== Transgelin (BV898_10073) in Hypsibius exemplaris ==

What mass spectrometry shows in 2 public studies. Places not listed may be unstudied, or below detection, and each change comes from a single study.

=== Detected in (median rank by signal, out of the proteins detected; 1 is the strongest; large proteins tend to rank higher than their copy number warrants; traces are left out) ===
* whole body; rank 510 of 2000 (1 study)
* whole organism; rank 680 of 2700 (1 study)

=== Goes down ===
* whole adult Hypsibius exemplaris tardigrades; 500 Gy gamma irradiation with 18 h recovery vs untreated: 1.6-fold (n=3)